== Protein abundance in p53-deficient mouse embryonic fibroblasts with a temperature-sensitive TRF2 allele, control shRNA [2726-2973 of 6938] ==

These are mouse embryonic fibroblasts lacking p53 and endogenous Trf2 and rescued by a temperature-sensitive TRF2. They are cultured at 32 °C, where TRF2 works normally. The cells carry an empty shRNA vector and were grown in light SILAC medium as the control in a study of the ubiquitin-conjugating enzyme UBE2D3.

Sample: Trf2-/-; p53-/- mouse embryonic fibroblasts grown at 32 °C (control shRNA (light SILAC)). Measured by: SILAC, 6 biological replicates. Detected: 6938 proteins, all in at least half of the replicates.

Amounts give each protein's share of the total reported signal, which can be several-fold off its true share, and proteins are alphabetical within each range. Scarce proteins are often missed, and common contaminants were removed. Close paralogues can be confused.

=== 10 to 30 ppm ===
- Aamp – Angio-associated migratory cell protein
- Abi3 – ABI gene family member 3
- Adi1 – Acireductone dioxygenase
- Aga – N(4)-(beta-N-acetylglucosaminyl)-L-asparaginase
- Ahsa2 – Activator of 90 kDa heat shock protein ATPase homolog 2
- Alad – Delta-aminolevulinic acid dehydratase
- Anapc7 – Anaphase-promoting complex subunit 7
- Ankhd1 – Ankyrin repeat and KH domain containing 1
- Apbb1ip – Amyloid beta A4 precursor protein-binding family B member 1-interacting protein
- Arhgap17 – Rho GTPase-activating protein 17
- Arhgef40 – Rho guanine nucleotide exchange factor 40
- Atg4b – Cysteine protease ATG4B
- Atp6ap2 – Renin receptor
- Bag1 – BAG family molecular chaperone regulator 1
- Bckdha – 2-oxoisovalerate dehydrogenase subunit alpha, mitochondrial
- Bpnt2 – Golgi-resident adenosine 3',5'-bisphosphate 3'-phosphatase
- Cc2d1a – Coiled-coil and C2 domain-containing protein 1A
- Ccs – Copper chaperone for superoxide dismutase
- Ccz1 – Vacuolar fusion protein CCZ1 homolog
- Cd34 – Hematopoietic progenitor cell antigen CD34
- Cdc26 – Anaphase-promoting complex subunit CDC26
- Cdc27 – Cell division cycle protein 27 homolog
- Cdk5rap3 – CDK5 regulatory subunit-associated protein 3
- Cdkn2aipnl – CDKN2AIP N-terminal-like protein
- Cdkn2b – Cyclin-dependent kinase 4 inhibitor B
- Cert1 – Ceramide transfer protein
- Cfap20 – Cilia- and flagella-associated protein 20
- Cfap36 – Cilia- and flagella-associated protein 36
- Chaf1b – Chromatin assembly factor 1 subunit B
- Chd1 – Chromodomain-helicase-DNA-binding protein 1
- Chmp1a – Charged multivesicular body protein 1a
- Chp1 – Calcineurin B homologous protein 1
- Ciao1 – Probable cytosolic iron-sulfur protein assembly protein CIAO1
- Cisd2 – CDGSH iron-sulfur domain-containing protein 2
- Cit – Citron Rho-interacting kinase
- Coa7 – Cytochrome c oxidase assembly factor 7
- Cog2 – Conserved oligomeric Golgi complex subunit 2
- Cog4 – Conserved oligomeric Golgi complex subunit 4
- Commd2 – COMM domain-containing protein 2
- Commd8 – COMM domain-containing protein 8
- Commd9 – COMM domain-containing protein 9
- Coq9 – Ubiquinone biosynthesis protein COQ9, mitochondrial
- Cpd – Carboxypeptidase D
- Creb1 – Cyclic AMP-responsive element-binding protein 1
- Csk – Tyrosine-protein kinase CSK
- Ctcf – Transcriptional repressor CTCF
- Cyld – Ubiquitin carboxyl-terminal hydrolase CYLD
- Cyp20a1 – Cytochrome P450 20A1
- Czib – CXXC motif containing zinc binding protein
- Ddhd2 – Triacylglycerol hydrolase DDHD2
- Ddr2 – Discoidin domain-containing receptor 2
- Ddx41 – Probable ATP-dependent RNA helicase DDX41
- Ddx51 – ATP-dependent RNA helicase DDX51
- Dhrs4 – Dehydrogenase/reductase SDR family member 4
- Dhx16 – Pre-mRNA-splicing factor ATP-dependent RNA helicase DHX16
- Dhx37 – DEAH (Asp-Glu-Ala-His) box polypeptide 37
- Dlgap4 – Disks large-associated protein 4
- Dnaaf10 – Dynein axonemal assembly factor 10
- Dok1 – Docking protein 1
- Dpp9 – Dipeptidyl peptidase 9
- Dusp3 – Dual specificity protein phosphatase 3
- Dync2h1 – Cytoplasmic dynein 2 heavy chain 1
- Eefsec – Selenocysteine-specific elongation factor
- Emc3 – ER membrane protein complex subunit 3
- Emc4 – ER membrane protein complex subunit 4
- Enoph1 – Enolase-phosphatase E1
- Ercc6l – DNA excision repair protein ERCC-6-like
- Eri1 – 3'-5' exoribonuclease 1
- Erlin1 – Erlin-1
- Ermp1 – Endoplasmic reticulum metallopeptidase 1
- Exosc1 – Exosome complex component CSL4
- F11r – Junctional adhesion molecule A
- Fam136a – Protein FAM136A
- Fam162a – Protein FAM162A
- Fhip2a – FHF complex subunit HOOK interacting protein 2A
- Fmn1 – Formin-1
- Gabpa – GA-binding protein alpha chain
- Galnt1 – Polypeptide N-acetylgalactosaminyltransferase 1
- Gas2 – Growth arrest-specific protein 2
- Gga1 – ADP-ribosylation factor-binding protein GGA1
- Gna13 – Guanine nucleotide-binding protein subunit alpha-13
- Gnaq – Guanine nucleotide-binding protein G(q) subunit alpha
- Gnl3l – Guanine nucleotide-binding protein-like 3-like protein
- Gosr1 – Golgi SNAP receptor complex member 1
- Gusb – Beta-glucuronidase
- Heatr6 – HEAT repeat-containing protein 6
- Hebp1 – Heme-binding protein 1
- Hells – Lymphocyte-specific helicase
- Hmgcl – Hydroxymethylglutaryl-CoA lyase, mitochondrial
- Hmgn2 – Non-histone chromosomal protein HMG-17
- Hpf1 – Histone PARylation factor 1
- Htra2 – Serine protease HTRA2, mitochondrial
- Ift22 – Intraflagellar transport protein 22 homolog
- Ikbkb – Inhibitor of nuclear factor kappa-B kinase subunit beta
- Imp3 – U3 small nucleolar ribonucleoprotein protein IMP3
- Inf2 – Inverted formin-2
- Ints4 – Integrator complex subunit 4
- Ints6 – Integrator complex subunit 6
- Irf2bpl – Probable E3 ubiquitin-protein ligase IRF2BPL
- Itsn1 – Intersectin-1
- Kgd4 – Alpha-ketoglutarate dehydrogenase component 4
- Kiaa1671 – Uncharacterized protein KIAA1671
- Kif23 – Kinesin-like protein KIF23
- Kif2c – Kinesin-like protein KIF2C
- Kpna1 – Importin subunit alpha-5
- Lancl1 – Glutathione S-transferase LANCL1
- Lmf2 – Lipase maturation factor 2
- Lmo7 – LIM domain only 7
- Lpcat3 – Lysophospholipid acyltransferase 5
- Lrch2 – Leucine-rich repeat and calponin homology domain-containing protein 2
- Lsm1 – U6 snRNA-associated Sm-like protein LSm1
- Lsm12 – Protein LSM12
- Lsm14a – Protein LSM14 homolog A
- Luc7l – Putative RNA-binding protein Luc7-like 1
- Mccc2 – Methylcrotonoyl-CoA carboxylase beta chain, mitochondrial
- Mcfd2 – Multiple coagulation factor deficiency protein 2 homolog
- Mgst1 – Microsomal glutathione S-transferase 1
- Minpp1 – Multiple inositol polyphosphate phosphatase 1
- Mmp14 – Matrix metalloproteinase-14
- Mpdu1 – Mannose-P-dolichol utilization defect 1 protein
- Mrpl1 – Large ribosomal subunit protein uL1m
- Mrpl15 – Large ribosomal subunit protein uL15m
- Mrpl37 – Large ribosomal subunit protein mL37
- Mrpl39 – Large ribosomal subunit protein mL39
- Mrpl9 – Large ribosomal subunit protein bL9m
- Mrps17 – Small ribosomal subunit protein uS17m
- Mrps2 – Small ribosomal subunit protein uS2m
- Mrps26 – Small ribosomal subunit protein mS26
- Mrps31 – Small ribosomal subunit protein mS31
- Mrps6 – Small ribosomal subunit protein bS6m
- Msmo1 – Methylsterol monooxygenase 1
- Muc16 – Mucin 16
- Mvk – Mevalonate kinase
- Mycbp2 – E3 ubiquitin-protein ligase MYCBP2
- Ndufa9 – NADH dehydrogenase [ubiquinone] 1 alpha subcomplex subunit 9, mitochondrial
- Ndufc2 – NADH dehydrogenase [ubiquinone] 1 subunit C2
- Ndufs8 – NADH dehydrogenase [ubiquinone] iron-sulfur protein 8, mitochondrial
- Nedd1 – Protein NEDD1
- Nek9 – Serine/threonine-protein kinase Nek9
- Nfs1 – Cysteine desulfurase
- Nipsnap2 – Protein NipSnap homolog 2
- Nol10 – Nucleolar protein 10
- Nol9 – Polynucleotide 5'-hydroxyl-kinase NOL9
- Nt5c3a – Cytosolic 5'-nucleotidase 3A
- Nub1 – NEDD8 ultimate buster 1
- Nudt2 – Bis(5'-nucleosyl)-tetraphosphatase [asymmetrical]
- Nudt9 – ADP-ribose pyrophosphatase, mitochondrial
- Osbpl11 – Oxysterol-binding protein-related protein 11
- Pbk – Lymphokine-activated killer T-cell-originated protein kinase
- Pbx1 – Pre-B-cell leukemia transcription factor 1
- Pcbp4 – Poly(rC)-binding protein 4
- Pfkp – ATP-dependent 6-phosphofructokinase, platelet type
- Phf3 – PHD finger protein 3
- Phf6 – PHD finger protein 6
- Phldb2 – Pleckstrin homology-like domain family B member 2
- Pi4k2a – Phosphatidylinositol 4-kinase type 2-alpha
- Pigs – GPI-anchor transamidase component PIGS
- Pik3r1 – Phosphatidylinositol 3-kinase regulatory subunit alpha
- Pik3r4 – Phosphoinositide 3-kinase regulatory subunit 4
- Plscr3 – Phospholipid scramblase 3
- Pmvk – Phosphomevalonate kinase
- Pogz – Pogo transposable element with ZNF domain
- Polr1d – DNA-directed RNA polymerases I and III subunit RPAC2
- Polr2g – DNA-directed RNA polymerase II subunit RPB7
- Ppp1r21 – Protein phosphatase 1 regulatory subunit 21
- Ppp6r1 – Serine/threonine-protein phosphatase 6 regulatory subunit 1
- Pqbp1 – Polyglutamine-binding protein 1
- Praf2 – PRA1 family protein 2
- Prim2 – DNA primase large subunit
- Prkacb – cAMP-dependent protein kinase catalytic subunit beta
- Prkar2a – cAMP-dependent protein kinase type II-alpha regulatory subunit
- Prkra – Interferon-inducible double-stranded RNA-dependent protein kinase activator A
- Prmt3 – Protein arginine N-methyltransferase 3
- Prpf38b – Pre-mRNA-splicing factor 38B
- Prps1l1 – ribose-phosphate diphosphokinase
- Prrx1 – Paired mesoderm homeobox protein 1
- Ptpn2 – Tyrosine-protein phosphatase non-receptor type 2
- Rab11fip5 – Rab11 family-interacting protein 5
- Rab23 – Ras-related protein Rab-23
- Rab31 – Ras-related protein Rab-31
- Rabepk – Rab9 effector protein with kelch motifs
- Rabggta – Geranylgeranyl transferase type-2 subunit alpha
- Rad23a – UV excision repair protein RAD23 homolog A
- Rap1a – Ras-related protein Rap-1A
- Rhoc – Rho-related GTP-binding protein RhoC
- Ric8a – Chaperone Ric-8A
- Rida – 2-iminobutanoate/2-iminopropanoate deaminase
- Rnaseh2a – Ribonuclease H2 subunit A
- Rnf2 – E3 ubiquitin-protein ligase RING2
- Rpl22l1 – Ribosomal protein eL22-like 1
- Rptor – Regulatory-associated protein of mTOR
- Rrp15 – RRP15-like protein
- Rrp8 – Ribosomal RNA-processing protein 8
- Sdcbp – Syntenin-1
- Sdf4 – 45 kDa calcium-binding protein
- Sel1l – Protein sel-1 homolog 1
- Septin5 – Septin-5
- Septin6 – Septin-6
- Serf2/Serf1 – Small EDRK-rich factor 2
- Setd7 – Histone-lysine N-methyltransferase SETD7
- Sh3bp1 – SH3 domain-binding protein 1
- Shroom2 – Protein Shroom2
- Sipa1l1 – Signal-induced proliferation-associated 1-like protein 1
- Slc12a4 – Solute carrier family 12 member 4
- Slc27a4 – Long-chain fatty acid transport protein 4
- Slc4a7 – Sodium bicarbonate cotransporter 3
- Smg1 – Serine/threonine-protein kinase SMG1
- Src – Proto-oncogene tyrosine-protein kinase Src
- Srp9 – Signal recognition particle 9 kDa protein
- Strbp – Spermatid perinuclear RNA-binding protein
- Strn4 – Striatin-4
- Stx2 – Syntaxin-2
- Sun1 – SUN domain-containing protein 1
- Sypl1 – Synaptophysin-like protein 1
- Tamm41 – Phosphatidate cytidylyltransferase, mitochondrial
- Tanc1 – Protein TANC1
- Tax1bp1 – Tax1-binding protein 1 homolog
- Tcaf1 – TRPM8 channel-associated factor 1
- Thoc6 – THO complex subunit 6 homolog
- Thoc7 – THO complex subunit 7 homolog
- Tial1 – Nucleolysin TIAR
- Tk1 – Thymidine kinase, cytosolic
- Tmco1 – Calcium load-activated calcium channel
- Tmx4 – Thioredoxin-related transmembrane protein 4
- Tomm5 – Mitochondrial import receptor subunit TOM5 homolog
- Trim16 – Tripartite motif-containing protein 16
- Trim3 – Tripartite motif-containing protein 3
- Trim33 – E3 ubiquitin-protein ligase TRIM33
- Trir – Telomerase RNA component interacting RNase
- Trmt6 – tRNA (adenine(58)-N(1))-methyltransferase non-catalytic subunit TRM6
- Tspan31 – Tetraspanin-31
- Tubb3 – Tubulin beta-3 chain
- Txn2 – Thioredoxin, mitochondrial
- Txndc9 – Thioredoxin domain-containing protein 9
- Uaca – Uveal autoantigen with coiled-coil domains and ankyrin repeats
- Ubl5 – Ubiquitin-like protein 5
- Uck2 – Uridine-cytidine kinase 2
- Ufc1 – Ubiquitin-fold modifier-conjugating enzyme 1
- Usp19 – Ubiquitin carboxyl-terminal hydrolase 19
- Vcpip1 – Deubiquitinating protein VCPIP1
- Vps53 – Vacuolar protein sorting-associated protein 53 homolog
- Vrk2 – Serine/threonine-protein kinase VRK2
- Wdr11 – WD repeat-containing protein 11
- Wdr74 – WD repeat-containing protein 74
- Wtap – Pre-mRNA-splicing regulator WTAP
- Yars2 – Tyrosine--tRNA ligase, mitochondrial
- Zc3h14 – Zinc finger CCCH domain-containing protein 14
- Zc3hav1 – Zinc finger CCCH-type antiviral protein 1